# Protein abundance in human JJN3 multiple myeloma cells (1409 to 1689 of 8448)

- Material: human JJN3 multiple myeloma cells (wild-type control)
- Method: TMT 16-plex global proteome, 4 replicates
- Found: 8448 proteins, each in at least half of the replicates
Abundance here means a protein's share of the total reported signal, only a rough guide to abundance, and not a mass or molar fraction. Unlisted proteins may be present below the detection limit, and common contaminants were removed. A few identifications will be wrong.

| symbol | protein | abundance (%) |
| --- | --- | --- |
| MRPS35 | Small ribosomal subunit protein mS35 | 0.019 |
| NUP188 | Nucleoporin NUP188 | 0.019 |
| PAFAH1B1 | Platelet-activating factor acetylhydrolase IB subunit beta | 0.019 |
| DHRS7 | Dehydrogenase/reductase SDR family member 7 | 0.019 |
| SCAF8 | SR-related and CTD-associated factor 8 | 0.019 |
| CYC1 | Cytochrome c1, heme protein, mitochondrial | 0.019 |
| B4DLN1 | Mitochondrial dicarboxylate carrier | 0.019 |
| RPL24 | Large ribosomal subunit protein eL24 | 0.019 |
| LTN1 | E3 ubiquitin-protein ligase listerin | 0.019 |
| PDLIM5 | PDZ and LIM domain protein 5 | 0.019 |
| POLR1B | DNA-directed RNA polymerase I subunit RPA2 | 0.019 |
| SNX2 | Sorting nexin-2 | 0.019 |
| PCK2 | Phosphoenolpyruvate carboxykinase [GTP], mitochondrial | 0.019 |
| FN1 | Fibronectin | 0.019 |
| IPO9 | Importin-9 | 0.019 |
| IKBKB | Inhibitor of nuclear factor kappa-B kinase subunit beta | 0.019 |
| ADH5 | Alcohol dehydrogenase class-3 | 0.019 |
| RAVER1 | Ribonucleoprotein PTB-binding 1 | 0.019 |
| DNAJB1 | DnaJ homolog subfamily B member 1 | 0.019 |
| KNTC1 | Kinetochore-associated protein 1 | 0.019 |
| COASY | Bifunctional coenzyme A synthase | 0.019 |
| TRIP13 | Pachytene checkpoint protein 2 homolog | 0.019 |
| PRKAR2A | cAMP-dependent protein kinase type II-alpha regulatory subunit | 0.019 |
| SDAD1 | Protein SDA1 homolog | 0.019 |
| RPS12 | Small ribosomal subunit protein eS12 | 0.019 |
| PPP1R18 | Phostensin | 0.019 |
| PCCA | Propionyl-CoA carboxylase alpha chain, mitochondrial | 0.019 |
| GNAS | Guanine nucleotide-binding protein G(s) subunit alpha isoforms short | 0.019 |
| KIF2C | Kinesin-like protein KIF2C | 0.019 |
| DNAJC8 | DnaJ homolog subfamily C member 8 | 0.019 |
| CTCF | Transcriptional repressor CTCF | 0.019 |
| HIBCH | 3-hydroxyisobutyryl-CoA hydrolase, mitochondrial | 0.019 |
| PDHX | Pyruvate dehydrogenase protein X component, mitochondrial | 0.019 |
| RBM33 | RNA-binding protein 33 | 0.019 |
| GTF2E1 | General transcription factor IIE subunit 1 | 0.019 |
| GSTM2 | Glutathione S-transferase Mu 2 | 0.019 |
| PDAP1 | 28 kDa heat- and acid-stable phosphoprotein | 0.019 |
| NDUFV3 | NADH dehydrogenase [ubiquinone] flavoprotein 3, mitochondrial | 0.019 |
| CTPS1 | CTP synthase 1 | 0.019 |
| EPB41L1 | Band 4.1-like protein 1 | 0.019 |
| EP300 | Histone acetyltransferase p300 | 0.019 |
| DKC1 | H/ACA ribonucleoprotein complex subunit DKC1 | 0.019 |
| SDHB | Succinate dehydrogenase [ubiquinone] iron-sulfur subunit, mitochondrial | 0.019 |
| PIEZO1 | Piezo-type mechanosensitive ion channel component 1 | 0.019 |
| PLA2G4A | Cytosolic phospholipase A2 | 0.019 |
| NCOA3 | Nuclear receptor coactivator 3 | 0.019 |
| IGBP1 | Immunoglobulin-binding protein 1 | 0.019 |
| PTCD3 | Small ribosomal subunit protein mS39 | 0.019 |
| STMN1 | Stathmin | 0.019 |
| ZNF326 | DBIRD complex subunit ZNF326 | 0.018 |
| CARS2 | Probable cysteine--tRNA ligase, mitochondrial | 0.018 |
| MAP1S | Microtubule-associated protein 1S | 0.018 |
| INTS4 | Integrator complex subunit 4 | 0.018 |
| NCAPG | Condensin complex subunit 3 | 0.018 |
| GPATCH8 | G patch domain-containing protein 8 | 0.018 |
| EPN1 | Epsin-1 | 0.018 |
| EFL1 | Elongation factor-like GTPase 1 | 0.018 |
| NSMAF | Protein FAN | 0.018 |
| ANKRD30A | Ankyrin repeat domain-containing protein 30A | 0.018 |
| NUP54 | Nucleoporin p54 | 0.018 |
| ZMYM4 | Zinc finger MYM-type protein 4 | 0.018 |
| RPS19 | Small ribosomal subunit protein eS19 | 0.018 |
| LSM14B | Protein LSM14 homolog B | 0.018 |
| RANBP3 | Ran-binding protein 3 | 0.018 |
| IRF2BPL | Probable E3 ubiquitin-protein ligase IRF2BPL | 0.018 |
| OSBPL8 | Oxysterol-binding protein-related protein 8 | 0.018 |
| CNP | 2',3'-cyclic-nucleotide 3'-phosphodiesterase | 0.018 |
| NBEAL2 | Neurobeachin-like protein 2 | 0.018 |
| TOPBP1 | DNA topoisomerase 2-binding protein 1 | 0.018 |
| NUP88 | Nuclear pore complex protein Nup88 | 0.018 |
| USP19 | Ubiquitin carboxyl-terminal hydrolase 19 | 0.018 |
| CIC | Protein capicua homolog | 0.018 |
| TMEM214 | Transmembrane protein 214 | 0.018 |
| ASAP1 | Arf-GAP with SH3 domain, ANK repeat and PH domain-containing protein 1 | 0.018 |
| DYNLL1 | Dynein light chain 1, cytoplasmic | 0.018 |
| CTR9 | RNA polymerase-associated protein CTR9 homolog | 0.018 |
| THOP1 | Thimet oligopeptidase | 0.018 |
| IPO11 | Importin-11 | 0.018 |
| RASA2 | Ras GTPase-activating protein 2 | 0.018 |
| PAK1IP1 | p21-activated protein kinase-interacting protein 1 | 0.018 |
| PTPN23 | Tyrosine-protein phosphatase non-receptor type 23 | 0.018 |
| PPP6R1 | Serine/threonine-protein phosphatase 6 regulatory subunit 1 | 0.018 |
| PRMT3 | Protein arginine N-methyltransferase 3 | 0.018 |
| ATP2C1 | Calcium-transporting ATPase type 2C member 1 | 0.018 |
| NDUFS6 | NADH dehydrogenase [ubiquinone] iron-sulfur protein 6, mitochondrial | 0.018 |
| ASCC2 | Activating signal cointegrator 1 complex subunit 2 | 0.018 |
| SMARCD1 | SWI/SNF-related matrix-associated actin-dependent regulator of chromatin subfamily D member 1 | 0.018 |
| GK/GK3 | Glycerol kinase | 0.018 |
| RPL32 | Large ribosomal subunit protein eL32 | 0.018 |
| CCDC88B | Coiled-coil domain-containing protein 88B | 0.018 |
| USP47 | Ubiquitin carboxyl-terminal hydrolase 47 | 0.018 |
| RNF20 | E3 ubiquitin-protein ligase BRE1A | 0.018 |
| RBM12B | RNA-binding protein 12B | 0.018 |
| CHERP | Calcium homeostasis endoplasmic reticulum protein | 0.018 |
| DDX19B | ATP-dependent RNA helicase DDX19B | 0.018 |
| ALG5 | Dolichyl-phosphate beta-glucosyltransferase | 0.018 |
| HEATR5B | HEAT repeat-containing protein 5B | 0.018 |
| TCF20 | Transcription factor 20 | 0.018 |
| DHX37 | Probable ATP-dependent RNA helicase DHX37 | 0.018 |
| KIF2A | Kinesin-like protein KIF2A | 0.018 |
| PSMB7 | Proteasome subunit beta type-7 | 0.018 |
| RRM2 | Ribonucleoside-diphosphate reductase subunit M2 | 0.018 |
| SUMF2 | Inactive C-alpha-formylglycine-generating enzyme 2 | 0.018 |
| RBM19 | Probable RNA-binding protein 19 | 0.018 |
| CFDP1 | Craniofacial development protein 1 | 0.018 |
| MAD1L1 | Mitotic spindle assembly checkpoint protein MAD1 | 0.018 |
| MDP1 | Magnesium-dependent phosphatase 1 | 0.018 |
| TTC4 | Tetratricopeptide repeat protein 4 | 0.018 |
| CDK11B | Cyclin-dependent kinase 11B | 0.018 |
| MANF | Mesencephalic astrocyte-derived neurotrophic factor | 0.018 |
| CBR1 | Carbonyl reductase [NADPH] 1 | 0.018 |
| GLMN | Glomulin | 0.018 |
| UMPS | Uridine 5'-monophosphate synthase | 0.018 |
| SRSF3 | Serine/arginine-rich splicing factor 3 | 0.018 |
| RBM12 | RNA-binding protein 12 | 0.018 |
| SMC5 | Structural maintenance of chromosomes protein 5 | 0.018 |
| TOMM34 | Mitochondrial import receptor subunit TOM34 | 0.018 |
| YME1L1 | ATP-dependent zinc metalloprotease YME1L1 | 0.018 |
| SEL1L | Protein sel-1 homolog 1 | 0.018 |
| CEP350 | Centrosome-associated protein 350 | 0.018 |
| ILF2 | Interleukin enhancer-binding factor 2 | 0.018 |
| PPP4R2 | Serine/threonine-protein phosphatase 4 regulatory subunit 2 | 0.018 |
| ARHGEF12 | Rho guanine nucleotide exchange factor 12 | 0.018 |
| RPS6KA3 | Ribosomal protein S6 kinase alpha-3 | 0.018 |
| TFAM | Transcription factor A, mitochondrial | 0.018 |
| RAB5C | Ras-related protein Rab-5C | 0.018 |
| RRP1 | Ribosomal RNA processing protein 1 homolog A | 0.018 |
| MCMBP | Mini-chromosome maintenance complex-binding protein | 0.018 |
| UBQLN1 | Ubiquilin-1 | 0.017 |
| MYO1D | Unconventional myosin-Id | 0.017 |
| LYN | Tyrosine-protein kinase Lyn | 0.017 |
| TRADD | Tumor necrosis factor receptor type 1-associated DEATH domain protein | 0.017 |
| OTUB2 | Ubiquitin thioesterase OTUB2 | 0.017 |
| VAPB | Vesicle-associated membrane protein-associated protein B/C | 0.017 |
| PIN1 | Peptidyl-prolyl cis-trans isomerase NIMA-interacting 1 | 0.017 |
| PCBP2 | Poly(rC) binding protein 2 | 0.017 |
| DIAPH2 | Protein diaphanous homolog 2 | 0.017 |
| RAB7A | Ras-related protein Rab-7a | 0.017 |
| NPC1 | NPC intracellular cholesterol transporter 1 | 0.017 |
| TRAF2 | TNF receptor-associated factor 2 | 0.017 |
| PSMD6 | 26S proteasome non-ATPase regulatory subunit 6 | 0.017 |
| FOXK1 | Forkhead box protein K1 | 0.017 |
| NUDT21 | Cleavage and polyadenylation specificity factor subunit 5 | 0.017 |
| PHB1 | Prohibitin 1 | 0.017 |
| NDC80 | Kinetochore protein NDC80 homolog | 0.017 |
| H3C15/H3-4/H3C1 | Histone H3.2 | 0.017 |
| STXBP3 | Syntaxin-binding protein 3 | 0.017 |
| LUC7L3 | Luc7-like protein 3 | 0.017 |
| AP1G1 | AP-1 complex subunit gamma-1 | 0.017 |
| EZH2 | Histone-lysine N-methyltransferase EZH2 | 0.017 |
| PSMA4 | Proteasome subunit alpha type-4 | 0.017 |
| SAP18 | Histone deacetylase complex subunit SAP18 | 0.017 |
| UBQLN4 | Ubiquilin-4 | 0.017 |
| CLINT1 | Clathrin interactor 1 | 0.017 |
| EXOC4 | Exocyst complex component 4 | 0.017 |
| CCDC47 | PAT complex subunit CCDC47 | 0.017 |
| BAG6 | Large proline-rich protein BAG6 | 0.017 |
| SNTB1 | Beta-1-syntrophin | 0.017 |
| POLR3B | DNA-directed RNA polymerase III subunit RPC2 | 0.017 |
| ARMT1 | Damage-control phosphatase ARMT1 | 0.017 |
| TAF6 | Transcription initiation factor TFIID subunit 6 | 0.017 |
| POR | NADPH--cytochrome P450 reductase | 0.017 |
| NKRF | NF-kappa-B-repressing factor | 0.017 |
| DPY19L1 | Protein C-mannosyl-transferase DPY19L1 | 0.017 |
| BOP1 | Ribosome biogenesis protein BOP1 | 0.017 |
| VRK1 | Serine/threonine-protein kinase VRK1 | 0.017 |
| IST1 | IST1 homolog | 0.017 |
| NFKB1 | Nuclear factor NF-kappa-B p105 subunit | 0.017 |
| CAMSAP3 | Calmodulin-regulated spectrin-associated protein 3 | 0.017 |
| KIF1B | Kinesin-like protein KIF1B | 0.017 |
| POLR3E | DNA-directed RNA polymerase III subunit RPC5 | 0.017 |
| FASTKD5 | FAST kinase domain-containing protein 5, mitochondrial | 0.017 |
| ZBTB38 | Zinc finger and BTB domain-containing protein 38 | 0.017 |
| ABCC1 | Multidrug resistance-associated protein 1 | 0.017 |
| CDC73 | Parafibromin | 0.017 |
| KIF13B | Kinesin-like protein KIF13B | 0.017 |
| RNASET2 | Ribonuclease T2 | 0.017 |
| WDR75 | WD repeat-containing protein 75 | 0.017 |
| BSG | Basigin | 0.017 |
| EMSY | BRCA2-interacting transcriptional repressor EMSY | 0.017 |
| GORASP2 | Golgi reassembly-stacking protein 2 | 0.017 |
| AATF | Protein AATF | 0.017 |
| PRPF31 | U4/U6 small nuclear ribonucleoprotein Prp31 | 0.017 |
| RFX5 | DNA-binding protein RFX5 | 0.017 |
| GAS2 | Growth arrest-specific protein 2 | 0.017 |
| METTL13 | eEF1A lysine and N-terminal methyltransferase | 0.017 |
| PSME3IP1 | PSME3-interacting protein | 0.017 |
| TASOR | Protein TASOR | 0.017 |
| YTHDF2 | YTH domain-containing family protein 2 | 0.017 |
| BCCIP | BRCA2 and CDKN1A-interacting protein | 0.017 |
| KNOP1 | Lysine-rich nucleolar protein 1 | 0.017 |
| OTUB1 | Ubiquitin thioesterase OTUB1 | 0.017 |
| SEC13 | Protein SEC13 homolog | 0.017 |
| TPD52L2 | Tumor protein D54 | 0.017 |
| UBE4A | Ubiquitin conjugation factor E4 A | 0.017 |
| LARP4 | La-related protein 4 | 0.017 |
| SMNDC1 | Survival of motor neuron-related-splicing factor 30 | 0.017 |
| PPP3CA | Protein phosphatase 3 catalytic subunit alpha | 0.017 |
| PALS2 | Protein PALS2 | 0.017 |
| PSIP1 | PC4 and SFRS1-interacting protein | 0.017 |
| UBE2N/UBE2NL | Ubiquitin-conjugating enzyme E2 N | 0.017 |
| PFKFB4 | 6-phosphofructo-2-kinase/fructose-2,6-bisphosphatase 4 | 0.017 |
| PUM1 | Pumilio homolog 1 | 0.017 |
| AGO2 | Protein argonaute-2 | 0.017 |
| NELFA | Negative elongation factor A | 0.017 |
| ANP32E | Acidic leucine-rich nuclear phosphoprotein 32 family member E | 0.017 |
| ZC3H14 | Zinc finger CCCH domain-containing protein 14 | 0.017 |
| ACAP2 | Arf-GAP with coiled-coil, ANK repeat and PH domain-containing protein 2 | 0.017 |
| CNBP | CCHC-type zinc finger nucleic acid binding protein | 0.017 |
| UPF3B | Regulator of nonsense transcripts 3B | 0.017 |
| HELZ | Probable helicase with zinc finger domain | 0.017 |
| MRPL19 | Large ribosomal subunit protein bL19m | 0.017 |
| ITGB7 | Integrin beta-7 | 0.017 |
| MORC3 | MORC family CW-type zinc finger protein 3 | 0.017 |
| GLS | Glutaminase kidney isoform, mitochondrial | 0.017 |
| NOL11 | Nucleolar protein 11 | 0.017 |
| STOML2 | Stomatin-like protein 2, mitochondrial | 0.017 |
| PPWD1 | Peptidylprolyl isomerase domain and WD repeat-containing protein 1 | 0.017 |
| PPP1R8 | Nuclear inhibitor of protein phosphatase 1 | 0.017 |
| GRK6 | G protein-coupled receptor kinase 6 | 0.017 |
| CAPN2 | Calpain-2 catalytic subunit | 0.017 |
| PRPF4 | U4/U6 small nuclear ribonucleoprotein Prp4 | 0.017 |
| MAP2 | Microtubule-associated protein 2 | 0.017 |
| FDFT1 | Squalene synthase | 0.017 |
| HMGN1 | Non-histone chromosomal protein HMG-14 | 0.017 |
| CYB5R1 | NADH-cytochrome b5 reductase 1 | 0.017 |
| LARS2 | Leucine--tRNA ligase, mitochondrial | 0.017 |
| HBS1L | HBS1-like protein | 0.017 |
| ESD | S-formylglutathione hydrolase | 0.017 |
| SQSTM1 | Sequestosome-1 | 0.017 |
| TES | Testin | 0.017 |
| SLC1A5 | Neutral amino acid transporter B(0) | 0.017 |
| WDR3 | WD repeat-containing protein 3 | 0.017 |
| USP8 | Ubiquitin carboxyl-terminal hydrolase 8 | 0.017 |
| UBE3C | Ubiquitin-protein ligase E3C | 0.017 |
| WDR12 | Ribosome biogenesis protein WDR12 | 0.017 |
| NAE1 | NEDD8-activating enzyme E1 regulatory subunit | 0.017 |
| TXLNA | Alpha-taxilin | 0.017 |
| PYCR1 | Pyrroline-5-carboxylate reductase 1, mitochondrial | 0.017 |
| RPL13A | Large ribosomal subunit protein uL13 | 0.017 |
| AFTPH | Aftiphilin | 0.017 |
| EIF3H | Eukaryotic translation initiation factor 3 subunit H | 0.017 |
| KMT2B | Histone-lysine N-methyltransferase 2B | 0.017 |
| XPOT | Exportin-T | 0.017 |
| U2AF2 | Splicing factor U2AF 65 kDa subunit | 0.017 |
| FUS | RNA-binding protein FUS | 0.017 |
| HECTD3 | E3 ubiquitin-protein ligase HECTD3 | 0.016 |
| IDI1 | Isopentenyl-diphosphate Delta-isomerase 1 | 0.016 |
| FAM162A | Protein FAM162A | 0.016 |
| CHD2 | Chromodomain-helicase-DNA-binding protein 2 | 0.016 |
| RBM10 | RNA-binding protein 10 | 0.016 |
| NDUFV2 | NADH dehydrogenase [ubiquinone] flavoprotein 2, mitochondrial | 0.016 |
| DIS3L2 | DIS3-like exonuclease 2 | 0.016 |
| PSMD14 | 26S proteasome non-ATPase regulatory subunit 14 | 0.016 |
| DBI | Acyl-CoA-binding protein | 0.016 |
| PLS3 | Plastin-3 | 0.016 |
| NIT2 | Omega-amidase NIT2 | 0.016 |
| SLC1A4 | Neutral amino acid transporter A | 0.016 |
| SRBD1 | S1 RNA-binding domain-containing protein 1 | 0.016 |
| CRKL | Crk-like protein | 0.016 |
| BCL9 | B-cell CLL/lymphoma 9 protein | 0.016 |
| NOL6 | Nucleolar protein 6 | 0.016 |
| GTF2B | Transcription initiation factor IIB | 0.016 |
| DYNC1I2 | Cytoplasmic dynein 1 intermediate chain 2 | 0.016 |
| ACSL1 | Long-chain-fatty-acid--CoA ligase 1 | 0.016 |
| NOL7 | U3 small nucleolar RNA-associated protein NOL7 | 0.016 |
| GSS | Glutathione synthetase | 0.016 |
| NAGLU | Alpha-N-acetylglucosaminidase | 0.016 |
| HPF1 | Histone PARylation factor 1 | 0.016 |
| COX4I1 | Cytochrome c oxidase subunit 4 isoform 1, mitochondrial | 0.016 |
| ASMTL | Probable bifunctional dTTP/UTP pyrophosphatase/methyltransferase protein | 0.016 |
| GALK2 | N-acetylgalactosamine kinase | 0.016 |
| RNF214 | RING finger protein 214 | 0.016 |
| PSMD7 | 26S proteasome non-ATPase regulatory subunit 7 | 0.016 |
| BCKDHA | 2-oxoisovalerate dehydrogenase subunit alpha, mitochondrial | 0.016 |
| DHX29 | ATP-dependent RNA helicase DHX29 | 0.016 |
| RPS7 | Small ribosomal subunit protein eS7 | 0.016 |
| DCAF8 | DDB1- and CUL4-associated factor 8 | 0.016 |
| PTPN13 | Tyrosine-protein phosphatase non-receptor type 13 | 0.016 |
| ADD3 | Gamma-adducin | 0.016 |
| LZIC | Protein LZIC | 0.016 |